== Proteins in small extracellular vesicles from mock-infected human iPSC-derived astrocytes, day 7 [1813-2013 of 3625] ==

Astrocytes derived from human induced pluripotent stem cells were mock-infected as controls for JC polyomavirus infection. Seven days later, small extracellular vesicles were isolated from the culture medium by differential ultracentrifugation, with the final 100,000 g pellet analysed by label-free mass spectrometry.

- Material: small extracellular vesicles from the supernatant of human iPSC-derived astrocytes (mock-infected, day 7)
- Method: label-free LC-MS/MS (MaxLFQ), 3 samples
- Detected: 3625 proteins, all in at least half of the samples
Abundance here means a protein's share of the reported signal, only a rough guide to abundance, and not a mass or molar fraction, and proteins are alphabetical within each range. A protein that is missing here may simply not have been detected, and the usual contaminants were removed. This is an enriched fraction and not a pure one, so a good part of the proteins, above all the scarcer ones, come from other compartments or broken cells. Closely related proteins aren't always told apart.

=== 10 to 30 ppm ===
- AAK1 – AP2-associated protein kinase 1 — usual location: cell membrane and membrane
- ABCF2 – ATP-binding cassette sub-family F member 2
- ABHD12 – Lysophosphatidylserine lipase ABHD12 — usual location: endoplasmic reticulum
- ABR – Active breakpoint cluster region-related protein — usual location: cell projection and dendritic spine
- ACADVL – Very long-chain specific acyl-CoA dehydrogenase, mitochondrial — usual location: mitochondrion
- ACTL6A – Actin-like protein 6A — usual location: nucleus
- ADAMTS15 – A disintegrin and metalloproteinase with thrombospondin motifs 15 — usual location: secreted and extracellular space
- ADCY9 – Adenylate cyclase type 9 — usual location: cell membrane
- ADPRS – ADP-ribosylhydrolase ARH3 — usual location: nucleus and cytoplasm
- ADRM1 – Proteasomal ubiquitin receptor ADRM1 — usual location: cytoplasm and nucleus
- ARF5 – ADP-ribosylation factor 5 — usual location: Golgi and cytoplasm
- ARG1 – Arginase-1 — usual location: cytoplasm and cytoplasmic granule
- ARHGEF6 – Rho guanine nucleotide exchange factor 6 — usual location: cell projection and lamellipodium
- ASL – Argininosuccinate lyase
- ATG3 – Ubiquitin-like-conjugating enzyme ATG3 — usual location: cytoplasm
- ATL1 – Atlastin-1 — usual location: endoplasmic reticulum and Golgi
- ATL2 – Atlastin-2 — usual location: endoplasmic reticulum
- ATP5PD – ATP synthase peripheral stalk subunit d, mitochondrial — usual location: mitochondrion
- BCAP31 – B-cell receptor-associated protein 31 — usual location: endoplasmic reticulum
- BICD2 – Protein bicaudal D homolog 2 — usual location: Golgi and cytoplasm
- BLOC1S2 – Biogenesis of lysosome-related organelles complex 1 subunit 2 — usual location: cytoplasm and cytoskeleton
- BUB3 – Mitotic checkpoint protein BUB3 — usual location: nucleus and chromosome
- C11orf68 – UPF0696 protein C11orf68
- CACHD1 – VWFA and cache domain-containing protein 1 — usual location: membrane
- CALCRL – Calcitonin gene-related peptide type 1 receptor — usual location: cell membrane
- CARM1 – Histone-arginine methyltransferase CARM1 — usual location: nucleus and cytoplasm
- CBX3 – Chromobox protein homolog 3 — usual location: nucleus
- CCDC124 – Coiled-coil domain-containing protein 124 — usual location: cytoplasm and cytoskeleton
- CCDC88A – Girdin — usual location: cell membrane and cytoplasm
- CCDC93 – Coiled-coil domain-containing protein 93 — usual location: early endosome
- CD2AP – CD2-associated protein — usual location: cytoplasm and cytoskeleton
- CDC42EP1 – Cdc42 effector protein 1 — usual location: endomembrane system and cytoplasm
- CDK6 – Cyclin-dependent kinase 6 — usual location: cytoplasm and nucleus
- CDV3 – Protein CDV3 homolog — usual location: cytoplasm
- CHODL – Chondrolectin — usual location: cytoplasm and membrane
- CPOX – Oxygen-dependent coproporphyrinogen-III oxidase, mitochondrial — usual location: mitochondrion
- CPPED1 – Serine/threonine-protein phosphatase CPPED1 — usual location: cytoplasm
- CRABP2 – Cellular retinoic acid-binding protein 2 — usual location: cytoplasm and endoplasmic reticulum
- CRYZL1 – Quinone oxidoreductase-like protein 1 — usual location: early endosome
- CSNK1G1 – Casein kinase I isoform gamma-1 — usual location: cytoplasm
- CSNK2A2 – Casein kinase II subunit alpha' — usual location: nucleus and cytoplasm
- CUL3 – Cullin-3 — usual location: nucleus and Golgi
- DCUN1D3 – DCN1-like protein 3 — usual location: cell membrane and cytoplasm
- DDB1 – DNA damage-binding protein 1 — usual location: cytoplasm and nucleus
- DDX5 – Probable ATP-dependent RNA helicase DDX5 — usual location: nucleus and nucleolus
- DGKA – Diacylglycerol kinase alpha — usual location: cytoplasm and cytosol
- DHRS7 – Dehydrogenase/reductase SDR family member 7 — usual location: endoplasmic reticulum
- DLG5 – Disks large homolog 5 — usual location: cell junction and cell membrane
- DNASE1L1 – Deoxyribonuclease-1-like 1 — usual location: endoplasmic reticulum
- DOCK10 – Dedicator of cytokinesis protein 10 — usual location: nucleus and cytoplasm
- DOCK7 – Dedicator of cytokinesis protein 7 — usual location: cell projection and axon
- EDF1 – Endothelial differentiation-related factor 1 — usual location: cytoplasm and nucleus
- EHBP1 – EH domain-binding protein 1 — usual location: cytoplasm and membrane
- EIF3G – Eukaryotic translation initiation factor 3 subunit G — usual location: cytoplasm and nucleus
- EIF3L – Eukaryotic translation initiation factor 3 subunit L — usual location: cytoplasm
- EPDR1 – Mammalian ependymin-related protein 1 — usual location: lysosome and secreted
- ERLIN1 – Erlin-1 — usual location: endoplasmic reticulum
- EVA1B – Protein eva-1 homolog B — usual location: membrane
- EXOC5 – Exocyst complex component 5 — usual location: cytoplasm and midbody
- F11R – Junctional adhesion molecule A — usual location: cell junction and tight junction
- FABP3 – Fatty acid-binding protein, heart — usual location: cytoplasm
- FAH – Fumarylacetoacetase
- FAM171B – Protein FAM171B — usual location: cytoplasmic granule and membrane
- FAM177A1 – Protein FAM177A1
- FARP2 – FERM, ARHGEF and pleckstrin domain-containing protein 2
- FBL – rRNA 2'-O-methyltransferase fibrillarin — usual location: nucleus and nucleolus
- FERMT1 – Fermitin family homolog 1 — usual location: cytoplasm and cytoskeleton
- FKBP9 – Peptidyl-prolyl cis-trans isomerase FKBP9 — usual location: endoplasmic reticulum
- GAPVD1 – GTPase-activating protein and VPS9 domain-containing protein 1 — usual location: membrane and endosome
- GDF15 – Growth/differentiation factor 15 — usual location: secreted
- GK/GK3 – Glycerol kinase — usual location: mitochondrion and nucleus
- GNG11 – Guanine nucleotide-binding protein G(I)/G(S)/G(O) subunit gamma-11 — usual location: cell membrane
- GOLGA7 – Golgin subfamily A member 7 — usual location: Golgi
- GORASP2 – Golgi reassembly-stacking protein 2 — usual location: Golgi and endoplasmic reticulum
- HAS3 – Hyaluronan synthase 3 — usual location: cell membrane and Golgi
- HINT3 – Adenosine 5'-monophosphoramidase HINT3 — usual location: cytoplasm and nucleus
- HIP1 – Huntingtin-interacting protein 1 — usual location: cytoplasm and nucleus
- HMGB2 – High mobility group protein B2 — usual location: nucleus and chromosome
- HNRNPAB – Heterogeneous nuclear ribonucleoprotein A/B — usual location: nucleus and cytoplasm
- HNRNPH2 – Heterogeneous nuclear ribonucleoprotein H2 — usual location: nucleus and nucleoplasm
- HNRNPUL2 – Heterogeneous nuclear ribonucleoprotein U-like protein 2 — usual location: nucleus
- HPCAL1 – Hippocalcin-like protein 1 — usual location: membrane
- HSBP1 – Heat shock factor-binding protein 1 — usual location: nucleus
- IGBP1 – Immunoglobulin-binding protein 1 — usual location: cytoplasm
- INPP5A – Inositol polyphosphate-5-phosphatase A — usual location: cell membrane and cell projection
- JPT1 – Jupiter microtubule associated homolog 1 — usual location: nucleus and cytoplasm
- KANK2 – KN motif and ankyrin repeat domain-containing protein 2 — usual location: cytoplasm and mitochondrion
- KCNH1 – Voltage-gated delayed rectifier potassium channel KCNH1 — usual location: cell membrane and nucleus
- KPNA2 – Importin subunit alpha-1 — usual location: cytoplasm and nucleus
- KPNA4 – Importin subunit alpha-3 — usual location: cytoplasm and nucleus
- KPNA6 – Importin subunit alpha-7
- LCMT1 – Leucine carboxyl methyltransferase 1
- LIN7B – Protein lin-7 homolog B — usual location: cell membrane and basolateral cell membrane
- LSM1 – U6 snRNA-associated Sm-like protein LSm1 — usual location: cytoplasm and p-body
- LSM2 – U6 snRNA-associated Sm-like protein LSm2 — usual location: nucleus
- LSM4 – U6 snRNA-associated Sm-like protein LSm4 — usual location: nucleus
- LSM5 – U6 snRNA-associated Sm-like protein LSm5 — usual location: nucleus
- LSM7 – U6 snRNA-associated Sm-like protein LSm7 — usual location: nucleus
- LYPLA1 – Acyl-protein thioesterase 1 — usual location: cytoplasm and cell membrane
- LYPLA2 – Acyl-protein thioesterase 2 — usual location: cytoplasm
- MARS1 – Methionine--tRNA ligase, cytoplasmic — usual location: cytoplasm and cytosol
- MCC – Colorectal mutant cancer protein — usual location: cell membrane and cell projection
- MGRN1 – E3 ubiquitin-protein ligase MGRN1 — usual location: early endosome and cytoplasm
- MICA – MHC class I polypeptide-related sequence A — usual location: cell membrane and cytoplasm
- MID1 – E3 ubiquitin-protein ligase Midline-1 — usual location: cytoplasm and cytoskeleton
- MPI – Mannose-6-phosphate isomerase — usual location: cytoplasm
- MPRIP – Myosin phosphatase Rho-interacting protein
- MTR – Methionine synthase — usual location: cytoplasm
- MYO9B – Unconventional myosin-IXb — usual location: cytoplasm and cell cortex
- NAA50 – N-alpha-acetyltransferase 50 — usual location: cytoplasm and nucleus
- NCK1 – SH2/SH3 adapter protein NCK1 — usual location: cytoplasm and endoplasmic reticulum
- NEDD4 – E3 ubiquitin-protein ligase NEDD4 — usual location: cytoplasm and nucleus
- NEGR1 – Neuronal growth regulator 1 — usual location: cell membrane
- NEK9 – Serine/threonine-protein kinase Nek9 — usual location: cytoplasm and nucleus
- NIT1 – Deaminated glutathione amidase — usual location: mitochondrion and cytoplasm
- NPR2 – Atrial natriuretic peptide receptor 2 — usual location: cell membrane
- NQO2 – Ribosyldihydronicotinamide dehydrogenase [quinone] — usual location: cytoplasm
- OPCML – Opioid-binding protein/cell adhesion molecule — usual location: cell membrane
- OSBPL3 – Oxysterol-binding protein-related protein 3 — usual location: endoplasmic reticulum and cytoplasm
- OSBPL6 – Oxysterol-binding protein-related protein 6 — usual location: cytoplasm and cytosol
- P3H1 – Prolyl 3-hydroxylase 1 — usual location: endoplasmic reticulum and secreted
- PAPSS1 – Bifunctional 3'-phosphoadenosine 5'-phosphosulfate synthase 1
- PCDH10 – Protocadherin-10 — usual location: cell membrane
- PCK2 – Phosphoenolpyruvate carboxykinase [GTP], mitochondrial — usual location: mitochondrion
- PHACTR4 – Phosphatase and actin regulator 4 — usual location: cytoplasm and cell projection
- PIR – Pirin — usual location: nucleus and cytoplasm
- PLEKHA7 – Pleckstrin homology domain-containing family A member 7 — usual location: cell junction and adherens junction
- PNP – Purine nucleoside phosphorylase — usual location: cytoplasm
- PPM1A – Protein phosphatase 1A — usual location: nucleus and cytoplasm
- PPP2R5E – Serine/threonine-protein phosphatase 2A 56 kDa regulatory subunit epsilon isoform — usual location: cytoplasm
- PREPL – Prolyl endopeptidase-like — usual location: cytoplasm and cytosol
- PRPS2 – Ribose-phosphate pyrophosphokinase 2
- PSMB10 – Proteasome subunit beta type-10 — usual location: cytoplasm and nucleus
- PTMA – Prothymosin alpha — usual location: nucleus
- RABEP1 – Rab GTPase-binding effector protein 1 — usual location: cytoplasm and early endosome
- RACGAP1 – Rac GTPase-activating protein 1 — usual location: nucleus and cytoplasm
- RBMX – RNA-binding motif protein, X chromosome — usual location: nucleus
- RDH11 – Retinol dehydrogenase 11 — usual location: endoplasmic reticulum
- RELA – Transcription factor p65 — usual location: nucleus and cytoplasm
- RELL1 – RELT-like protein 1 — usual location: cell membrane
- RHBDF2 – Inactive rhomboid protein 2 — usual location: endoplasmic reticulum and cell membrane
- RILPL1 – RILP-like protein 1 — usual location: cytoplasm and cytosol
- RIPOR1 – Rho family-interacting cell polarization regulator 1 — usual location: cytoplasm and Golgi
- RIT1 – GTP-binding protein Rit1 — usual location: cell membrane
- RPA3 – Replication protein A 14 kDa subunit — usual location: nucleus
- RPL22L1 – Ribosomal protein eL22-like
- S100A6 – Protein S100-A6 — usual location: nucleus and cytoplasm
- S100B – Protein S100-B — usual location: cytoplasm and nucleus
- SCAMP1 – Secretory carrier-associated membrane protein 1 — usual location: Golgi and recycling endosome membrane
- SCARB1 – Scavenger receptor class B member 1 — usual location: cell membrane and membrane
- SCOC – Short coiled-coil protein — usual location: Golgi and cytoplasm
- SEMA3A – Semaphorin-3A — usual location: secreted
- SF1 – Splicing factor 1 — usual location: nucleus
- SH3KBP1 – SH3 domain-containing kinase-binding protein 1 — usual location: cytoplasm and cytoskeleton
- SHC1 – SHC-transforming protein 1 — usual location: cytoplasm and cell junction
- SLC25A5 – ADP/ATP translocase 2 — usual location: mitochondrion and membrane
- SLC6A6 – Sodium- and chloride-dependent taurine transporter — usual location: cell membrane
- SNRPB/SNRPN – Small nuclear ribonucleoprotein-associated proteins B and B' — usual location: cytoplasm and cytosol
- SNRPG/SNRPGP15 – Small nuclear ribonucleoprotein G — usual location: cytoplasm and cytosol
- SORT1 – Sortilin — usual location: Golgi and endosome membrane
- SPATS2L – SPATS2-like protein — usual location: cytoplasm and nucleus
- SPCS2 – Signal peptidase complex subunit 2 — usual location: endoplasmic reticulum
- SRC – Proto-oncogene tyrosine-protein kinase Src — usual location: cell membrane and mitochondrion
- SRGAP2B – SLIT-ROBO Rho GTPase-activating protein 2B
- STK25 – Serine/threonine-protein kinase 25 — usual location: cytoplasm and Golgi
- STK38L – Serine/threonine-protein kinase 38-like — usual location: cytoplasm and cytoskeleton
- SVIP – Small VCP/p97-interacting protein — usual location: membrane and smooth endoplasmic reticulum membrane
- SYNE1 – Nesprin-1 — usual location: nucleus and cytoplasm
- SYT6 – Synaptotagmin-6 — usual location: cytoplasmic vesicle and secretory vesicle
- TBC1D13 – TBC1 domain family member 13 — usual location: membrane and cytoplasm
- TBCC – Tubulin-specific chaperone C — usual location: cytoplasm
- TCEA1 – Transcription elongation factor A protein 1 — usual location: nucleus
- THOP1 – Thimet oligopeptidase — usual location: cytoplasm
- TMX1 – Thioredoxin-related transmembrane protein 1 — usual location: endoplasmic reticulum and mitochondrion
- TNFRSF12A – Tumor necrosis factor receptor superfamily member 12A — usual location: membrane
- TOMM34 – Mitochondrial import receptor subunit TOM34 — usual location: cytoplasm and mitochondrion
- TOMM70 – Mitochondrial import receptor subunit TOM70 — usual location: mitochondrion
- TPBG – Trophoblast glycoprotein — usual location: cell membrane
- TRIM47 – E3 ubiquitin-protein ligase TRIM47 — usual location: cytoplasm and nucleus
- TSC22D1 – TSC22 domain family protein 1 — usual location: cytoplasm and nucleus
- TSNAX – Translin-associated protein X — usual location: cytoplasm and perinuclear region
- U2AF1 – Splicing factor U2AF 35 kDa subunit — usual location: nucleus
- UAP1L1 – UDP-N-acetylhexosamine pyrophosphorylase-like protein 1
- UBA2 – SUMO-activating enzyme subunit 2 — usual location: cytoplasm and nucleus
- UBASH3B – Ubiquitin-associated and SH3 domain-containing protein B — usual location: cytoplasm and nucleus
- UBE2I – SUMO-conjugating enzyme UBC9 — usual location: nucleus and cytoplasm
- UBE2L6 – Ubiquitin/ISG15-conjugating enzyme E2 L6
- UNC119B – Protein unc-119 homolog B — usual location: cell projection and cilium
- USP6NL – USP6 N-terminal-like protein — usual location: Golgi and cytoplasmic vesicle
- USP9X – Ubiquitin carboxyl-terminal hydrolase 9X — usual location: cytoplasm and cytosol
- VANGL2 – Vang-like protein 2 — usual location: cell membrane
- VAV2 – Guanine nucleotide exchange factor VAV2
- VCAM1 – Vascular cell adhesion protein 1 — usual location: cell membrane and secreted
- VPS29 – Vacuolar protein sorting-associated protein 29 — usual location: cytoplasm and membrane
- VWA1 – von Willebrand factor A domain-containing protein 1 — usual location: secreted and extracellular space
- WASF1 – Actin-binding protein WASF1 — usual location: cytoplasm and cytoskeleton
- WASF3 – Actin-binding protein WASF3 — usual location: cytoplasm and cytoskeleton
- WASH3P/WASH2P/WASHC1 – Putative WAS protein family homolog 3 — usual location: early endosome and early endosome membrane
- WDR20 – WD repeat-containing protein 20 — usual location: cytoplasm and nucleus
- XPR1 – Solute carrier family 53 member 1 — usual location: cell membrane
- ZMPSTE24 – CAAX prenyl protease 1 homolog — usual location: endoplasmic reticulum and nucleus